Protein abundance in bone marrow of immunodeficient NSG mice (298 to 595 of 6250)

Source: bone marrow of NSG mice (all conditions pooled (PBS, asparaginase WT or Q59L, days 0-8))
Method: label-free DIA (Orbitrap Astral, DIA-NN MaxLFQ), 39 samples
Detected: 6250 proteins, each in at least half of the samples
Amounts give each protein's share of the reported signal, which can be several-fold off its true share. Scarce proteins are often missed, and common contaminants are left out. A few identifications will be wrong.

gene	name	share (%)	found in
Ckmt1	Creatine kinase U-type, mitochondrial	0.053	39/39
Sfpq	Splicing factor, proline- and glutamine-rich	0.053	39/39
Ckb	Creatine kinase B-type	0.052	39/39
Ube2l3	Ubiquitin-conjugating enzyme E2 L3	0.052	39/39
Ndufa4	Cytochrome c oxidase subunit NDUFA4	0.052	39/39
Mthfd1	C-1-tetrahydrofolate synthase, cytoplasmic	0.052	39/39
Ces1c	Carboxylesterase 1C	0.052	39/39
Plek	Pleckstrin	0.052	39/39
Hspd1	60 kDa heat shock protein, mitochondrial	0.052	39/39
Snrpe	Small nuclear ribonucleoprotein E	0.051	39/39
Eif3a	Eukaryotic translation initiation factor 3 subunit A	0.051	39/39
Nap1l1	Nucleosome assembly protein 1-like 1	0.051	39/39
Cycs	Cytochrome c, somatic	0.051	39/39
Impdh2	Inosine-5'-monophosphate dehydrogenase 2	0.051	39/39
Pld3	5'-3' exonuclease PLD3	0.05	39/39
Tcp1	T-complex protein 1 subunit alpha	0.05	39/39
Khdrbs1	KH domain-containing, RNA-binding, signal transduction-associated protein 1	0.05	39/39
Orm1	Alpha-1-acid glycoprotein 1	0.049	39/39
Krt8	Keratin, type II cytoskeletal 8	0.049	32/39
Adss2	Adenylosuccinate synthetase isozyme 2	0.049	39/39
Psma4	Proteasome subunit alpha type-4	0.049	39/39
Mcm5	DNA replication licensing factor MCM5	0.049	39/39
Idh3a	Isocitrate dehydrogenase [NAD] subunit alpha, mitochondrial	0.049	39/39
Sh3bgrl3	SH3 domain-binding glutamic acid-rich-like protein 3	0.049	39/39
Atp5f1c	ATP synthase F(1) complex subunit gamma, mitochondrial	0.048	39/39
Atp5mf	ATP synthase F(0) complex subunit f, mitochondrial	0.048	39/39
Srsf7	Serine/arginine-rich splicing factor 7	0.048	39/39
Hprt1	Hypoxanthine-guanine phosphoribosyltransferase	0.048	39/39
Cad	Multifunctional protein CAD	0.048	39/39
Itgb2	Integrin beta-2	0.048	39/39
Snrpd2	Small nuclear ribonucleoprotein Sm D2	0.047	39/39
Cct8	T-complex protein 1 subunit theta	0.047	39/39
Rpn1	Dolichyl-diphosphooligosaccharide--protein glycosyltransferase subunit 1	0.047	39/39
Pdia4	Protein disulfide-isomerase A4	0.047	39/39
Pgp	Glycerol-3-phosphate phosphatase	0.047	39/39
Trim28	Transcription intermediary factor 1-beta	0.047	39/39
Gda	Guanine deaminase	0.047	39/39
Creg1	Protein CREG1	0.047	39/39
Hmgb2	High mobility group protein B2	0.046	39/39
Eprs1	Bifunctional glutamate/proline--tRNA ligase	0.046	39/39
Kng1	Kininogen-1	0.046	39/39
Ilk	Scaffold protein ILK	0.046	39/39
Ewsr1	RNA-binding protein EWS	0.046	39/39
Hnrnph1	Heterogeneous nuclear ribonucleoprotein H	0.046	39/39
Sars1	Serine--tRNA ligase, cytoplasmic	0.046	39/39
Itga2b	Integrin alpha-IIb	0.046	39/39
A4gnt	Alpha-1,4-N-acetylglucosaminyltransferase	0.046	22/39
Spta1	Spectrin alpha chain, erythrocytic 1	0.046	39/39
Rap1b	Ras-related protein Rap-1b	0.046	39/39
Aars1	Alanine--tRNA ligase, cytoplasmic	0.045	39/39
Ap2a1	AP-2 complex subunit alpha-1	0.045	39/39
Calm1/Calm2/Calm3	Calmodulin-1	0.045	39/39
Phb2	Prohibitin-2	0.045	39/39
Anxa11	Annexin A11	0.045	39/39
Kpnb1	Importin subunit beta-1	0.045	39/39
Aprt	Adenine phosphoribosyltransferase	0.045	39/39
Snrnp70	U1 small nuclear ribonucleoprotein 70 kDa	0.044	39/39
Mif	Macrophage migration inhibitory factor	0.044	39/39
Fhl1	Four and a half LIM domains protein 1	0.043	39/39
Tufm	Elongation factor Tu, mitochondrial	0.043	39/39
Gsto1	Glutathione S-transferase omega-1	0.043	39/39
Elavl1	ELAV-like protein 1	0.043	39/39
Psmb4	Proteasome subunit beta type-4	0.043	39/39
Etfb	Electron transfer flavoprotein subunit beta	0.043	39/39
Got1	Aspartate aminotransferase, cytoplasmic	0.043	39/39
Cat	Catalase	0.043	39/39
Atp2a2	Sarcoplasmic/endoplasmic reticulum calcium ATPase 2	0.043	39/39
Mcm2	DNA replication licensing factor MCM2	0.043	39/39
Eif3b	Eukaryotic translation initiation factor 3 subunit B	0.043	39/39
Nampt	Nicotinamide phosphoribosyltransferase	0.043	39/39
Rpl23	Large ribosomal subunit protein uL14	0.043	39/39
Rsu1	Ras suppressor protein 1	0.042	39/39
Syncrip	Heterogeneous nuclear ribonucleoprotein Q	0.042	39/39
Hyou1	Hypoxia up-regulated protein 1	0.042	39/39
Srm	Spermidine synthase	0.042	39/39
Rpl32	Large ribosomal subunit protein eL32	0.042	39/39
Srsf3	Serine/arginine-rich splicing factor 3	0.042	39/39
Lbr	Delta(14)-sterol reductase LBR	0.042	39/39
Atp6v1e1	V-type proton ATPase subunit E 1	0.042	39/39
Idh2	Isocitrate dehydrogenase [NADP], mitochondrial	0.042	39/39
Hspa9	Stress-70 protein, mitochondrial	0.041	39/39
Lars1	Leucine--tRNA ligase, cytoplasmic	0.041	39/39
Snd1	Staphylococcal nuclease domain-containing protein 1	0.041	39/39
Usp5	Ubiquitin carboxyl-terminal hydrolase 5	0.041	39/39
Rab11b	Ras-related protein Rab-11B	0.041	39/39
Ahsp	Alpha-hemoglobin-stabilizing protein	0.041	39/39
Tfrc	Transferrin receptor protein 1	0.041	39/39
Srsf1	Serine/arginine-rich splicing factor 1	0.041	39/39
Mcm7	DNA replication licensing factor MCM7	0.041	39/39
Snrnp200	U5 small nuclear ribonucleoprotein 200 kDa helicase	0.041	39/39
Rpn2	Dolichyl-diphosphooligosaccharide--protein glycosyltransferase subunit 2	0.04	39/39
Urod	Uroporphyrinogen decarboxylase	0.04	39/39
F13a1	Coagulation factor XIII A chain	0.04	39/39
Copa	Coatomer subunit alpha	0.04	39/39
Vcam1	Vascular cell adhesion protein 1	0.04	39/39
Nono	Non-POU domain-containing octamer-binding protein	0.039	39/39
Esd	S-formylglutathione hydrolase	0.039	39/39
Sptbn1	Spectrin beta chain, non-erythrocytic 1	0.039	39/39
Epb42	Protein 4.2	0.039	39/39
Hadha	Trifunctional enzyme subunit alpha, mitochondrial	0.039	39/39
Eif4e	Eukaryotic translation initiation factor 4E	0.039	39/39
Erp29	Endoplasmic reticulum resident protein 29	0.039	39/39
Hexb	Beta-hexosaminidase subunit beta	0.039	39/39
Pabpc1	Polyadenylate-binding protein 1	0.039	39/39
Stom	Stomatin	0.038	39/39
Sptb	Spectrin beta chain, erythrocytic	0.038	39/39
Rab5c	Ras-related protein Rab-5C	0.038	39/39
Alad	Delta-aminolevulinic acid dehydratase	0.038	39/39
Atp1a1	Sodium/potassium-transporting ATPase subunit alpha-1	0.038	39/39
Aldh9a1	4-trimethylaminobutyraldehyde dehydrogenase	0.038	39/39
Eif3c	Eukaryotic translation initiation factor 3 subunit C	0.038	39/39
Glud1	Glutamate dehydrogenase 1, mitochondrial	0.038	39/39
Rnh1	Ribonuclease inhibitor	0.038	39/39
Nars1	Asparagine--tRNA ligase, cytoplasmic	0.038	39/39
Rps17	Small ribosomal subunit protein eS17	0.037	39/39
Atp6v1b2	V-type proton ATPase subunit B, brain isoform	0.037	39/39
Vdac3	Non-selective voltage-gated ion channel VDAC3	0.037	39/39
Cyb5r3	NADH-cytochrome b5 reductase 3	0.037	39/39
Gstp1	Glutathione S-transferase P 1	0.037	39/39
Ptpn6	Tyrosine-protein phosphatase non-receptor type 6	0.037	39/39
Hint1	Adenosine 5'-monophosphoramidase HINT1	0.037	39/39
Gp1ba	Platelet glycoprotein Ib alpha chain	0.037	39/39
Pfas	Phosphoribosylformylglycinamidine synthase	0.037	39/39
H2-L	H-2 class I histocompatibility antigen, L-D alpha chain	0.037	39/39
Vdac1	Non-selective voltage-gated ion channel VDAC1	0.037	39/39
Prpf19	Pre-mRNA-processing factor 19	0.037	39/39
Hk3	Hexokinase-3	0.036	39/39
Acp1	Low molecular weight phosphotyrosine protein phosphatase	0.036	39/39
Ank1	Ankyrin-1	0.036	39/39
Ube2n	Ubiquitin-conjugating enzyme E2 N	0.036	39/39
Uqcrc1	Cytochrome b-c1 complex subunit 1, mitochondrial	0.036	39/39
Ass1	Argininosuccinate synthase	0.036	39/39
Anp32e	Acidic leucine-rich nuclear phosphoprotein 32 family member E	0.036	39/39
Ak2	Adenylate kinase 2, mitochondrial	0.036	39/39
Fh	Fumarate hydratase, mitochondrial	0.036	39/39
Uqcrc2	Cytochrome b-c1 complex subunit 2, mitochondrial	0.036	39/39
Nme2	Nucleoside diphosphate kinase B	0.036	39/39
Pdia6	Protein disulfide-isomerase A6	0.036	39/39
Ehd1	EH domain-containing protein 1	0.035	39/39
Impa1	Inositol monophosphatase 1	0.035	39/39
Myl12b	Myosin regulatory light chain 12B	0.035	39/39
Mpp1	55 kDa erythrocyte membrane protein	0.035	39/39
Ugp2	UTP--glucose-1-phosphate uridylyltransferase	0.035	39/39
Rab5a	Ras-related protein Rab-5A	0.035	39/39
Khsrp	Far upstream element-binding protein 2	0.035	39/39
Ola1	Obg-like ATPase 1	0.035	39/39
Ogdh	2-oxoglutarate dehydrogenase complex component E1	0.035	39/39
Mcm6	DNA replication licensing factor MCM6	0.035	39/39
Ap2m1	AP-2 complex subunit mu	0.035	39/39
Aimp2	Aminoacyl tRNA synthase complex-interacting multifunctional protein 2	0.035	39/39
Kifc1	Kinesin-like protein KIFC1	0.035	39/39
Pebp1	Phosphatidylethanolamine-binding protein 1	0.035	39/39
Hspa4	Heat shock 70 kDa protein 4	0.034	39/39
Acp5	Tartrate-resistant acid phosphatase type 5	0.034	39/39
Dync1h1	Cytoplasmic dynein 1 heavy chain 1	0.034	39/39
Ada	Adenosine deaminase	0.034	39/39
Ap1m1	AP-1 complex subunit mu-1	0.034	39/39
H1-2	Histone H1.2	0.034	39/39
Cd44	CD44 antigen	0.034	39/39
Cybb	NADPH oxidase 2	0.034	39/39
C1qbp	Complement component 1 Q subcomponent-binding protein, mitochondrial	0.034	39/39
Ahsa1	Activator of 90 kDa heat shock protein ATPase homolog 1	0.033	39/39
Hdac1	Histone deacetylase 1	0.033	39/39
Sptbn2	Spectrin beta chain	0.033	39/39
Capza1	F-actin-capping protein subunit alpha-1	0.033	39/39
Cct5	T-complex protein 1 subunit epsilon	0.033	39/39
Shmt2	Serine hydroxymethyltransferase, mitochondrial	0.033	39/39
Elane	Neutrophil elastase	0.033	39/39
Gstm5	Glutathione S-transferase Mu 5	0.033	39/39
Carhsp1	Calcium-regulated heat stable protein 1	0.033	39/39
Sar1b	Small COPII coat GTPase SAR1B	0.033	39/39
Phgdh	D-3-phosphoglycerate dehydrogenase	0.033	39/39
Ces2g	Carboxylic ester hydrolase	0.033	39/39
Psmc5	26S proteasome regulatory subunit 8	0.033	39/39
Fen1	Flap endonuclease 1	0.033	39/39
Zyx	Zyxin	0.033	39/39
Psma3	Proteasome subunit alpha type-3	0.033	39/39
Psmb1	Proteasome subunit beta type-1	0.033	39/39
Eif5	Eukaryotic translation initiation factor 5	0.033	39/39
Tardbp	TAR DNA-binding protein 43	0.033	39/39
Rcc2	Protein RCC2	0.032	39/39
Prdx3	Thioredoxin-dependent peroxide reductase, mitochondrial	0.032	39/39
Mapk14	Mitogen-activated protein kinase 14	0.032	39/39
Dnm2	Dynamin-2	0.032	39/39
Vps35	Vacuolar protein sorting-associated protein 35	0.032	39/39
St13	Hsc70-interacting protein	0.032	39/39
Naca	Nascent polypeptide-associated complex subunit alpha, muscle-specific form	0.032	39/39
Fasn	Fatty acid synthase	0.032	39/39
Coro1c	Coronin-1C	0.032	39/39
Iars1	Isoleucine--tRNA ligase, cytoplasmic	0.032	39/39
Tpp1	Tripeptidyl-peptidase 1	0.032	39/39
Hmox1	Heme oxygenase 1	0.032	39/39
Atp6v1a	V-type proton ATPase catalytic subunit A	0.032	39/39
Tsn	Translin	0.031	39/39
Lamp1	Lysosome-associated membrane glycoprotein 1	0.031	39/39
Sdha	Succinate dehydrogenase [ubiquinone] flavoprotein subunit, mitochondrial	0.031	39/39
Psmb2	Proteasome subunit beta type-2	0.031	39/39
Rab7a	Ras-related protein Rab-7a	0.031	39/39
Tubb2a	Tubulin beta-2A chain	0.031	39/39
Umps	Uridine 5'-monophosphate synthase	0.031	39/39
Btf3	Transcription factor BTF3	0.031	39/39
Rangap1	Ran GTPase-activating protein 1	0.031	39/39
Ruvbl1	RuvB-like 1	0.031	39/39
Nmral1	NmrA-like family domain-containing protein 1	0.031	39/39
Lasp1	LIM and SH3 domain protein 1	0.031	39/39
Acadm	Medium-chain specific acyl-CoA dehydrogenase, mitochondrial	0.031	39/39
Septin11	Septin-11	0.031	39/39
Eef1b	Elongation factor 1-beta	0.031	39/39
Pak2	Serine/threonine-protein kinase PAK 2	0.031	39/39
Anxa7	Annexin A7	0.031	39/39
Ptms	Parathymosin	0.031	39/39
Arf4	ADP-ribosylation factor 4	0.031	39/39
Upf1	Regulator of nonsense transcripts 1	0.031	39/39
Copb1	Coatomer subunit beta	0.03	39/39
Ctse	Cathepsin E	0.03	39/39
Cyb5a	Cytochrome b5	0.03	39/39
Psme1	Proteasome activator complex subunit 1	0.03	39/39
Ap2a2	AP-2 complex subunit alpha-2	0.03	39/39
Hadhb	Trifunctional enzyme subunit beta, mitochondrial	0.03	39/39
Ube2k	Ubiquitin-conjugating enzyme E2 K	0.03	39/39
Rab33b	Ras-related protein Rab-33B	0.03	39/39
Acadl	Long-chain specific acyl-CoA dehydrogenase, mitochondrial	0.03	39/39
Prpf8	Pre-mRNA-processing-splicing factor 8	0.03	39/39
Surf4	Surfeit locus protein 4	0.03	39/39
Eif1	Eukaryotic translation initiation factor 1	0.03	39/39
Phb1	Prohibitin 1	0.03	39/39
Sdhb	Succinate dehydrogenase [ubiquinone] iron-sulfur subunit, mitochondrial	0.03	39/39
Plbd1	Phospholipase B-like 1	0.03	39/39
Afg2a	ATPase family gene 2 protein homolog A	0.03	39/39
Tmpo	Lamina-associated polypeptide 2, isoforms alpha/zeta	0.03	39/39
Psma1	Proteasome subunit alpha type-1	0.03	39/39
Rps20	Small ribosomal subunit protein uS10	0.03	39/39
Septin7	Septin-7	0.03	39/39
Eif2s3x	Eukaryotic translation initiation factor 2 subunit 3, X-linked	0.029	39/39
Glrx3	Glutaredoxin-3	0.029	39/39
Serbp1	SERPINE1 mRNA-binding protein 1	0.029	39/39
Upk3b	Uroplakin-3b	0.029	30/39
Ttll12	Tubulin--tyrosine ligase-like protein 12	0.029	39/39
Ssb	Lupus La protein homolog	0.029	39/39
Eif3k	Eukaryotic translation initiation factor 3 subunit K	0.029	39/39
Psmc3	26S proteasome regulatory subunit 6A	0.029	39/39
Dnmt1	DNA (cytosine-5)-methyltransferase 1	0.029	39/39
Ipo5	Importin-5	0.029	39/39
Nup93	Nuclear pore complex protein Nup93	0.029	39/39
Ncf1	Neutrophil cytosol factor 1	0.029	39/39
Isg15	Ubiquitin-like protein ISG15	0.029	39/39
Vars1	Valine--tRNA ligase	0.029	39/39
Cmpk1	UMP-CMP kinase	0.029	39/39
Cyrib	CYFIP-related Rac1 interactor B	0.028	39/39
Tpm4	Tropomyosin alpha-4 chain	0.028	39/39
Pygl	Glycogen phosphorylase, liver form	0.028	39/39
Cd177	CD177 antigen	0.028	39/39
Hars1	Histidine--tRNA ligase, cytoplasmic	0.028	39/39
Gpx3	Glutathione peroxidase 3	0.028	39/39
Sun2	SUN domain-containing protein 2	0.028	39/39
Dpp3	Dipeptidyl peptidase 3	0.028	39/39
Stmn1	Stathmin	0.028	39/39
Casp3	Caspase-3	0.028	39/39
Prtn3	Myeloblastin	0.028	39/39
Hadh	Hydroxyacyl-coenzyme A dehydrogenase, mitochondrial	0.028	39/39
Pdha1	Pyruvate dehydrogenase E1 component subunit alpha, somatic form, mitochondrial	0.028	39/39
Qdpr	Dihydropteridine reductase	0.028	39/39
Cox5b	Cytochrome c oxidase subunit 5B, mitochondrial	0.028	39/39
Naga	Alpha-N-acetylgalactosaminidase	0.028	39/39
Hnrnpul2	Heterogeneous nuclear ribonucleoprotein U-like protein 2	0.028	39/39
Kars1	Lysine--tRNA ligase	0.028	39/39
Atp6v0c	V-type proton ATPase 16 kDa proteolipid subunit c	0.028	39/39
Selenbp1	Methanethiol oxidase	0.028	39/39
Ddb1	DNA damage-binding protein 1	0.028	39/39
Olfm4	Olfactomedin-4	0.028	39/39
Ccdc136	Coiled-coil domain-containing protein 136	0.028	39/39
Dhfr	Dihydrofolate reductase	0.028	39/39
Eif6	Eukaryotic translation initiation factor 6	0.027	39/39
Camp	Cathelicidin antimicrobial peptide	0.027	39/39
Rnpep	Aminopeptidase B	0.027	39/39
Mcm3	DNA replication licensing factor MCM3	0.027	39/39
Ldhb	L-lactate dehydrogenase B chain	0.027	39/39
Suclg1	Succinate--CoA ligase [ADP/GDP-forming] subunit alpha, mitochondrial	0.027	39/39
Ppp1cb	Serine/threonine-protein phosphatase PP1-beta catalytic subunit	0.027	39/39
Gart	Trifunctional purine biosynthetic protein adenosine-3	0.027	39/39
Paics	Bifunctional phosphoribosylaminoimidazole carboxylase/phosphoribosylaminoimidazole succinocarboxamide synthetase	0.027	39/39
Ddx19a	ATP-dependent RNA helicase DDX19A	0.027	39/39
Ptbp3	Polypyrimidine tract-binding protein 3	0.027	39/39
Gclm	Glutamate--cysteine ligase regulatory subunit	0.027	39/39
Hdlbp	Vigilin	0.027	39/39
Snrpd1	Small nuclear ribonucleoprotein Sm D1	0.027	39/39
H2az1/H2az2	Histone H2A.Z	0.027	39/39
Api5	Apoptosis inhibitor 5	0.027	39/39
Ncf4	Neutrophil cytosol factor 4	0.027	39/39
Eif3e	Eukaryotic translation initiation factor 3 subunit E	0.027	39/39
Qars1	Glutamine--tRNA ligase	0.027	39/39
Copz1	Coatomer subunit zeta-1	0.027	39/39
Mogs	Mannosyl-oligosaccharide glucosidase	0.027	39/39
G3bp1	Ras GTPase-activating protein-binding protein 1	0.027	39/39
Bsg	Basigin	0.027	39/39
Pacsin2	Protein kinase C and casein kinase substrate in neurons protein 2	0.027	39/39
Acaa2	3-ketoacyl-CoA thiolase, mitochondrial	0.027	39/39
Snrpg	Small nuclear ribonucleoprotein G	0.027	39/39